# Rattus norvegicus RB1-inducible coiled-coil protein 1 (Rb1cc1)

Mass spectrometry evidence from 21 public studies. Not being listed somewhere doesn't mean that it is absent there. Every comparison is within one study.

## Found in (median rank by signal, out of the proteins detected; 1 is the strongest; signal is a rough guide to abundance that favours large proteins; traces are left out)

  hippocampus: #1800 of 6800 (4 studies, 1100 to 2100)
  frontal cortex: #2000 of 6700 (1 study)
  PC12 cells: #1600 of 3900 (1 study)
  cardiomyocytes: #2000 of 5500 (1 study)
  cortical neurons: #2400 of 4700 (1 study)
  neurointermediate lobe of pituitary: #3200 of 7400 (2 studies, 2400 to 4000)
  medial prefrontal cortex: #2500 of 4500 (1 study)
  heart: #3100 of 6700 (1 study)
  spermatids: #2700 of 4200 (1 study)
  prostate: #2600 of 3900 (1 study)
  spermatocytes: #2800 of 4300 (1 study)
  nucleus accumbens: #3400 of 5900 (2 studies, 2000 to 4800)
  left ventricle: #3300 of 5400 (1 study)
  medial amygdala: #3000 of 4500 (1 study)
  right ventricle: #3500 of 5300 (1 study)
  right atrium: #3600 of 5700 (1 study)
  left atrium: #3700 of 5600 (1 study)
  primitive heart tube: #4200 of 7100 (1 study)
  heart primordium: #4400 of 7200 (1 study)
  bone marrow mesenchymal stromal cells: #4500 of 7300 (1 study)
  NR8383 cells: #4200 of 6000 (1 study)
  INS-1E cells: #6200 of 10000 (1 study)

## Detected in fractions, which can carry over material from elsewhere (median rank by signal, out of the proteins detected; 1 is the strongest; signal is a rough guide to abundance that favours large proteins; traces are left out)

  frontal cortex, synaptosomes: #1900 of 6700 (1 study)

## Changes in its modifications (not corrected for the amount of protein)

  S229 phosphorylation (D3ZHK4): differentiated rat L6 myotubes; hyperosmotic stress vs untreated: 2.1× lower (n=3)
  S253 phosphorylation (D3ZHK4): differentiated rat L6 myotubes; hyperosmotic stress vs untreated: 2.3× lower (n=3)
  S257 phosphorylation (D3ZHK4): differentiated rat L6 myotubes; hyperosmotic stress vs untreated: 2.3× lower (n=3)
  S261 phosphorylation (D3ZHK4): differentiated rat L6 myotubes; hyperosmotic stress vs untreated: 1.9× lower (n=3)
  S281 phosphorylation (D3ZHK4): differentiated rat L6 myotubes; hyperosmotic stress vs untreated: 8.8× lower (n=3)
  T250 phosphorylation (D3ZHK4): differentiated rat L6 myotubes; hyperosmotic stress vs untreated: 6.5× lower (n=3)
  T642 phosphorylation (D3ZHK4): differentiated rat L6 myotubes; thapsigargin vs untreated: quantified only in thapsigargin (n=4)